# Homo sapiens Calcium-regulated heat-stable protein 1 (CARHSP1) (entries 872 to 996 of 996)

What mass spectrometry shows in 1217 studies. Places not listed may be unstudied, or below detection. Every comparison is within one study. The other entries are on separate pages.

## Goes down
human K562 chronic myeloid leukemia cells and their imatinib-resistant derivative ImR | imatinib-resistant ImR vs parental K562, both drug-free | 1.5-fold (n=4)
adjacent non-tumour kidney tissue from patients with chromophobe renal cell carcinoma | chromophobe renal cell carcinoma tumour vs adjacent healthy kidney tissue | 2.2-fold (n=10)
liver tissue from patients with hepatocellular carcinoma | hepatocellular carcinoma tumor vs adjacent non-tumor tissue | 2.2-fold (n=124)
liver tissue of hepatocellular carcinoma patients | hepatocellular carcinoma tumor vs matched adjacent non-tumor tissue | 1.7-fold (n=8)
formalin-fixed paraffin-embedded liver tissue from patients with hepatocellular carcinoma | lymphocyte-rich hepatocellular carcinoma vs adjacent normal tissue | 2.1-fold (n=13)
immune cell-depleted cell pellets (tumor, hepatocyte and stromal cells) from liver tissue of patients with hepatocellular carcinoma | hepatocellular carcinoma tumor vs adjacent non-tumorous liver | 1.7-fold (n=29)
RIPA-soluble protein fraction of human liver tissue | severe alcohol-related hepatitis vs healthy liver | 1.9-fold (n=11)
monocyte-derived myeloid cells from healthy human blood donors vs monocytes from healthy human blood donors | M1 macrophages vs monocytes | 2.2-fold (n=3)
human MCF-7 breast cancer cells FACS-sorted from 3D spheroids | co-culture with neural progenitor cells vs spheroids alone | 3.1-fold (n=4)
human MHH-ES-1 Ewing sarcoma cells with doxycycline-inducible EWSR1-FLI1 shRNA | doxycycline-induced EWSR1-FLI1 knockdown vs untreated | 2.1-fold (n=3)
human PANC-1 pancreatic cancer cells | PRLX-93936 (500 nM, 10 h) vs DMSO | 1.6-fold (n=3)
pancreatic cells differentiated in vitro from human embryonic stem cell line HUES8 | day 59 duct-like organoids vs day 13 pancreatic progenitors | 1.5-fold (n=3)
human RD-ES Ewing sarcoma cells with doxycycline-inducible EWSR1-FLI1 shRNA | doxycycline-induced EWSR1-FLI1 knockdown vs untreated | 2.4-fold (n=3)
in vitro differentiated human SGBS adipocytes | 10 µM TCBPA vs DMSO (8 days) | 1.8-fold (n=4)
patient-derived SU-DIPGXIII diffuse midline glioma cells | FB23-2 (8 µM, 24 h) vs DMSO | 1.5-fold (n=3)
in vitro stimulated primary human T cells | chronic vs acute stimulation at day 6 | 7.1-fold (n=3)
in vitro stimulated primary human T cells | chronic vs acute stimulation at day 8 | 5.1-fold (n=3)
human U251 glioblastoma cells under continuous temozolomide treatment | temozolomide for 6 days vs untreated | 2.2-fold (n=5)
human U251 glioblastoma cells under continuous temozolomide treatment | temozolomide for 10 days vs untreated | 1.8-fold (n=5)
human U-2 OS osteosarcoma cells | CPSF6 knockdown vs non-silencing control, both at 39 °C | 1.5-fold (n=4)
human UM-Chor1 chordoma cells expressing Cas9 | TBXT-inhibiting DARPin D4 vs control DARPin E3_5, both with non-targeting sgRNA | 2.6-fold (n=3)
human UM-Chor1 chordoma cells expressing Cas9 | TBXT-inhibiting DARPin D4 vs control DARPin E3_5, both with IGFBP3 knockout | 1.9-fold (n=3)
human WaGa Merkel cell carcinoma cells | TA shRNA knockdown vs no knockdown, both with doxycycline for 9 days | 1.6-fold (n=3)
human WaGa Merkel cell carcinoma cells | TA shRNA knockdown vs wild type (10 days) | 2.1-fold (n=3)

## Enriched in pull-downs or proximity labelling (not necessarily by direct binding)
anti-HA pull-downs from human A549 cells expressing HA-tagged viral proteins | HA-SARS-CoV-2 ORF3 pull-down vs control pull-down | 4-fold (n=4)
human cerebrospinal fluid peptides in the flow-through of mixed-mode anion exchange glycopeptide enrichment | nanoparticle set B enrichment vs no nanoparticles | quantified only in Nanoparticle B (n=2)
chromatin immunoprecipitates from doxycycline-induced human H9-TCF7L1 embryonic stem cells | anti-FLAG (FLAG-TCF7L1) pull-down vs IgG control | quantified only in FLAG-TCF7L1 (n=3)
APEX2 proximity-labelling streptavidin pull-downs from human HEK293 Flp-In T-REx cells | APEX2-ULK1 vs APEX2 alone, both with FIP200 siRNA | 2.3-fold (n=3)
streptavidin pull-downs of APEX2-labelled proteins from doxycycline-induced human HEK293T cells expressing APEX2 fusion constructs | TTP zinc-finger mutant-APEX2 pull-down vs GFP-APEX2 control | 2.1-fold (n=3)
streptavidin pull-downs of cell-surface proximity-labelled human MEL562 melanoma cells | TLR7 probe vs IgG control | 11-fold (n=3)
GFP-Trap pull-downs from human PC3 prostate cancer cells | GFP-IQSEC1 variant 4 pull-down vs GFP alone | quantified only in IQSEC1 v4 (n=3)
streptavidin pull-downs of APEX-biotinylated proteins from tetracycline-induced human U2OS cells under sodium arsenate stress | G3BP1-APEX vs NES-APEX pull-down, both with QUMA-1 and arsenate stress | 2.3-fold (n=4)

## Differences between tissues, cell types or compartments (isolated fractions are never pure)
guanidine-HCl extracts of thoracic aortic aneurysm tissue from patients | anion exchange late peak vs protein extract | 8.4-fold lower (n=4)
guanidine-HCl extracts of thoracic aortic aneurysm tissue from patients | heparin cation exchange peak vs protein extract | 4.4-fold lower (n=4)
extracellular vesicles isolated by density gradient from postmortem brain tissue of individuals with Alzheimer's disease | density fraction 4 (endo-lysosomal-enriched EVs) vs fraction 1 (plasma membrane-enriched EVs) | 1.9-fold lower (n=8)
archival FFPE triple-negative breast cancer tissue, laser-microdissected cellular neighborhoods | immune-enriched vs tumor-enriched cellular neighborhood | 2-fold higher (n=4)
Homo sapiens CD4+ T cells | nucleus vs cytosol, resting cells | 2.1-fold lower (n=3)
Homo sapiens CD4+ T cells | membrane/organelle fraction vs cytosol, resting cells | 2.8-fold lower (n=3)
cortical brain tissue of healthy adult humans | isolated cerebral vessels vs bulk cortical tissue | 6.2-fold lower (n=4)
Homo sapiens cultured cells | nucleus vs cytoplasm in mock-infected cells | 13-fold lower (n=4)
Homo sapiens | cultured fibroblasts vs cultured keratinocytes | 2.5-fold higher (n=5)
Homo sapiens | fibroblasts vs iPSCs | 1.9-fold lower (n=3)
Homo sapiens | foreskin fibroblasts vs HS980 embryonic stem cells | 1.3-fold lower (n=3)
Homo sapiens | immortalized HCMEC/D3 cells vs primary HBMVEC | 1.5-fold higher (n=3)
Homo sapiens HEK293F cells | nuclear fraction vs cytoplasmic fraction | 14-fold lower (n=4)
Homo sapiens | hepatic stellate cells vs hepatocytes | 3.4-fold lower (n=3)
Homo sapiens | HepG2 cells vs PH5CH hepatocytes | 1.6-fold higher (n=3)
Homo sapiens | HT-29 cells vs iPSCs | 1.7-fold lower (n=3)
Homo sapiens | Huh-7 Lunet hepatoma cells vs HEK293 cells | 1.8-fold higher (n=4)
Homo sapiens | hiPS cells vs HEK293 cells, both carrying inducible KRAB-dCas9 | 2.1-fold higher (n=3)
Homo sapiens | KURAMOCHI vs OVSAHO cells | 2.3-fold higher (n=6)
Homo sapiens | KURAMOCHI vs CAOV3 cells | 2.5-fold higher (n=6)
Homo sapiens | liver sinusoidal endothelial cells vs hepatocytes | 2.2-fold lower (n=3)
human neural stem cells | nucleus vs cytosol | 2.3-fold lower (n=4)
Homo sapiens | regulatory T cells vs conventional CD4+ T cells | 1.6-fold higher (n=3)
Homo sapiens | RKO cells vs iPSCs | 6-fold lower (n=3)
formalin-fixed paraffin-embedded mid-gestation human fetal brain tissue (14-16 gestational weeks) | spinal cord vs cerebral cortex | 2-fold lower (n=6)
Homo sapiens | fibroblast-like synoviocytes vs mesenchymal stromal cells | 3.7-fold higher (n=5)
Homo sapiens trophectoderm stem cells | extracellular vesicles vs whole cell lysate | 2-fold higher (n=6)
laser-microdissected formalin-fixed post-mortem human brain tissue | white matter vs cortex in control brain | 2.4-fold higher (n=3)

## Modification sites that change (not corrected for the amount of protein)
K64 ubiquitylation (GlyGly on lysine) (Q9Y2V2): left atrial appendage tissue of patients undergoing cardiac valve surgery | atrial fibrillation vs sinus rhythm | 1.6-fold lower (n=3)
S147 phosphorylation (Q9Y2V2): human cardiac myocytes (HCM) in culture | 10% serum (10 min) vs untreated | 29-fold higher (n=4)
S147 phosphorylation (Q9Y2V2): human HaCaT cells | 10% serum (10 min) vs untreated | 5.1-fold higher (n=4)
S147 phosphorylation (Q9Y2V2): human HepG2 cells | 10% serum (10 min) vs untreated | 45-fold lower (n=4)
S17 phosphorylation (Q9Y2V2): human BT-474 cells | 10% serum (10 min) vs untreated | 7.4-fold lower (n=4)
S2 phosphorylation (Q9Y2V2): human OVCAR5 ovarian cancer cells | cisplatin for 24 h vs untreated, V5-CT45 cells | 1.8-fold lower (n=4)
S26 phosphorylation (Q9Y2V2): human BL-2 Burkitt lymphoma cells | 30 min anti-IgM stimulation vs unstimulated, both with DMSO solvent | 1.3-fold higher (n=2)
S26 phosphorylation (Q9Y2V2): human HaCaT cells | 10% serum (10 min) vs untreated | 1.6-fold lower (n=4)
S30 phosphorylation (Q9Y2V2): human cardiac myocytes (HCM) in culture | 10% serum (10 min) vs untreated | 1.8-fold higher (n=4)
S30 phosphorylation (Q9Y2V2): human MIA PaCa-2 pancreatic cancer cells | MRTX1257 (24 h) vs DMSO | 1.6-fold higher (n=4)
S30 phosphorylation (Q9Y2V2): human OVCAR5 ovarian cancer cells | cisplatin for 24 h vs untreated, V5-CT45 cells | 2.9-fold higher (n=4)
S30 phosphorylation (Q9Y2V2): human RPE1 epithelial cells | DYRK1B-SFB overexpression (doxycycline, 36 h) vs DYRK1B control line | 1.4-fold lower (n=2)
S30 phosphorylation (Q9Y2V2): human RPE-1 retinal pigment epithelial cells | DYRK1A(WT)-SFB overexpression vs parental | 1.6-fold lower (n=4)
S30 phosphorylation (Q9Y2V2): differentiated human SGBS adipocytes at day 12 | 2 µM rosiglitazone vs solvent control | 2.4-fold lower (n=4)
S30 phosphorylation (Q9Y2V2): human pluripotent stem cells differentiating into cerebral organoids | 8 days vs 0 min of differentiation | 1.4-fold lower (n=4)
S30 phosphorylation (Q9Y2V2): human SW837 colorectal cancer cells | MRTX1257 (72 h) vs DMSO | 2-fold higher (n=4)
S30 and/or S32 phosphorylation (Q9Y2V2): human H1975 lung adenocarcinoma cells | osimertinib-resistant AZR3 vs sensitive parental, both treated with 50 nM osimertinib for 1 h | 1.8-fold lower (n=3)
S32 phosphorylation (Q9Y2V2): human cardiac myocytes (HCM) in culture | 10% serum (10 min) vs untreated | 1.8-fold higher (n=4)
S32 phosphorylation (Q9Y2V2): human Jurkat T cells | activation for 6 h vs unstimulated | 1.5-fold lower (n=3)
S32 phosphorylation (Q9Y2V2): human OVCAR5 ovarian cancer cells | cisplatin for 24 h vs untreated, V5-CT45 cells | 3.1-fold higher (n=4)
S32 phosphorylation (Q9Y2V2): human RPE1 epithelial cells | DYRK1B-SFB overexpression (doxycycline, 36 h) vs DYRK1B control line | 1.6-fold lower (n=2)
S32 phosphorylation (Q9Y2V2): differentiated human SGBS adipocytes at day 12 | 2 µM rosiglitazone vs solvent control | 2.7-fold lower (n=4)
S32 phosphorylation (Q9Y2V2): human skin-derived mast cells cultured from skin | SCF (8 min) vs untreated | 1.8-fold lower (n=3)
S32 phosphorylation (Q9Y2V2): human skin-derived mast cells cultured from foreskin tissue | SCF (8 min) vs untreated | 1.8-fold lower (n=3)
S32 phosphorylation (Q9Y2V2): human pluripotent stem cells differentiating into cerebral organoids | 8 days vs 0 min of differentiation | 1.4-fold lower (n=4)
S41 phosphorylation (Q9Y2V2): human H1975 lung adenocarcinoma cells | osimertinib-resistant AZR3 vs sensitive parental, both treated with 50 nM osimertinib for 1 h | 2.2-fold lower (n=3)
S41 phosphorylation (Q9Y2V2): human H1975 lung adenocarcinoma cells | osimertinib-resistant AZR4 vs sensitive parental, both treated with 50 nM osimertinib for 1 h | 1.9-fold lower (n=3)
S41 phosphorylation (Q9Y2V2): human HCT116 cells | Salmonella infection (30 min) vs uninfected | 1.8-fold lower (n=3)
S41 phosphorylation (Q9Y2V2): left ventricle myocardium of adult humans | advanced heart failure vs non-failing control | 1.6-fold lower (n=8)
S41 phosphorylation (Q9Y2V2): human foreskin fibroblast HFF-1 cells | monkeypox virus infection (24 h) vs mock | 2.7-fold lower (n=5)
S41 phosphorylation (Q9Y2V2): human MDA-MB-231 breast cancer cells | 500 nM HSND80 (4 h) vs DMSO | 3.4-fold lower (n=4)
S41 phosphorylation (Q9Y2V2): human retinal pigment epithelial cells | USP7 inhibitor (2 h) vs untreated | 1.6-fold lower (n=3)
S41 phosphorylation (Q9Y2V2): human retinal pigment epithelial cells | USP7 inhibitor (4 h) vs untreated | 1.5-fold lower (n=2)
S41 phosphorylation (Q9Y2V2): human retinal pigment epithelial cells | okadaic acid vs untreated | 1.3-fold lower (n=3)
S41 phosphorylation (Q9Y2V2): differentiated human SGBS adipocytes at day 12 | 2 µM rosiglitazone vs solvent control | 1.6-fold lower (n=4)
S41 phosphorylation (Q9Y2V2): differentiated human SGBS adipocytes at day 12 vs human SGBS preadipocytes | differentiated adipocytes (solvent) vs preadipocytes | 12-fold lower (n=4)
S41 phosphorylation (Q9Y2V2): human skin-derived mast cells cultured from skin | SCF (8 min) vs untreated | 2-fold lower (n=3)
S41 phosphorylation (Q9Y2V2): human skin-derived mast cells cultured from foreskin tissue | SCF (8 min) vs untreated | 2-fold lower (n=3)
S52 phosphorylation (Q9Y2V2): human 59M ovarian cancer cells | CT45 siRNA vs control siRNA, untreated | 1.7-fold lower (n=4)
S52 phosphorylation (Q9Y2V2): human 59M ovarian cancer cells | CT45 siRNA vs control siRNA, carboplatin | 2-fold lower (n=4)
S52 phosphorylation (Q9Y2V2): human ACHN kidney cancer cells with RICTOR shRNA vs human ACHN kidney cancer cells with scrambled shRNA | RICTOR shRNA vs scrambled shRNA, both not irradiated | 2.2-fold lower (n=4)
S52 phosphorylation (Q9Y2V2): human ACHN kidney cancer cells with RICTOR shRNA vs human ACHN kidney cancer cells with scrambled shRNA | RICTOR shRNA vs scrambled shRNA, both after ionizing irradiation | 2.4-fold lower (n=4)
S52 phosphorylation (Q9Y2V2): human liver cancer cells | PIM3 overexpression vs control | 1.9-fold higher (n=3)
S52 phosphorylation (Q9Y2V2): human OVCAR5 ovarian cancer cells | cisplatin for 24 h vs untreated, V5-CT45 cells | 2-fold lower (n=4)
S52 phosphorylation (Q9Y2V2): human retinal pigment epithelial cells | USP7 inhibitor (2 h) vs untreated | 1.6-fold lower (n=3)
S52 phosphorylation (Q9Y2V2): human retinal pigment epithelial cells | USP7 inhibitor (4 h) vs untreated | 2.5-fold lower (n=2)
S52 phosphorylation (Q9Y2V2): human RPE-1 retinal pigment epithelial cells | DYRK1A(WT)-SFB overexpression vs parental | 1.7-fold lower (n=4)
S52 phosphorylation (Q9Y2V2): human RPE-1 retinal pigment epithelial cells | kinase-dead DYRK1A(K188R)-SFB vs wild-type DYRK1A-SFB overexpression | 1.5-fold higher (n=4)
S52 phosphorylation (Q9Y2V2): differentiated human SGBS adipocytes at day 12 | 2 µM rosiglitazone vs solvent control | 2.8-fold higher (n=4)
S52 phosphorylation (Q9Y2V2): differentiated human SGBS adipocytes at day 12 vs human SGBS preadipocytes | differentiated adipocytes (solvent) vs preadipocytes | 14-fold lower (n=4)
S52 phosphorylation (Q9Y2V2): human SH-SY5Y neuroblastoma cells, serum-starved for 4 h | insulin (10 nM, 15 min) vs unstimulated | 1.5-fold higher (n=5)
S52 phosphorylation (Q9Y2V2): human SH-SY5Y neuroblastoma cells, serum-starved for 4 h | IGF-1 (10 nM, 15 min) vs unstimulated | 1.6-fold higher (n=6)
S52 phosphorylation (Q9Y2V2): human SH-SY5Y neuroblastoma cells, serum-starved for 4 h | 1Ins analog (10 nM, 15 min) vs unstimulated | 1.6-fold higher (n=6)
S52 phosphorylation (Q9Y2V2): human skin-derived mast cells cultured from skin | SCF (8 min) vs untreated | 2.7-fold higher (n=3)
S52 phosphorylation (Q9Y2V2): human skin-derived mast cells cultured from foreskin tissue | SCF (8 min) vs untreated | 2.7-fold higher (n=3)
S58 phosphorylation (Q9Y2V2): human SW837 colorectal cancer cells | MRTX1257 (24 h) vs DMSO | 1.6-fold higher (n=4)
T13 phosphorylation (Q9Y2V2): human OVCAR5 ovarian cancer cells | cisplatin for 24 h vs untreated, V5 control cells | 3.5-fold lower (n=4)
T23 phosphorylation (Q9Y2V2): human 5637 bladder cancer cells | hypoxia and glucose deprivation vs normoxia and glucose-replete | quantified only in 5637 normoxia (n=3)
T23 phosphorylation (Q9Y2V2): human cardiac myocytes (HCM) in culture | 10% serum (10 min) vs untreated | 2.5-fold higher (n=4)
T45 phosphorylation (Q9Y2V2): differentiated human SGBS adipocytes at day 12 | 2 µM rosiglitazone vs solvent control | 3.1-fold lower (n=4)
T54 phosphorylation (Q9Y2V2): human retinal pigment epithelial cells | USP7 inhibitor (2 h) vs untreated | 1.8-fold lower (n=3)
T54 phosphorylation (Q9Y2V2): human retinal pigment epithelial cells | USP7 inhibitor (4 h) vs untreated | 2.3-fold lower (n=2)
Y63 phosphotyrosine (Q9Y2V2): human TMD8 lymphoma cells expressing BTK | BTK L528W vs wild-type BTK, both DMSO-treated | 1.8-fold lower (n=2)
Y63 phosphotyrosine (Q9Y2V2): human TMD8 lymphoma cells expressing BTK | pirtobrutinib vs DMSO in wild-type BTK cells | 2.4-fold lower (n=2)
Y63 phosphotyrosine (Q9Y2V2): human TMD8 lymphoma cells expressing BTK | pirtobrutinib vs DMSO in BTK L528W cells | 2-fold lower (n=3)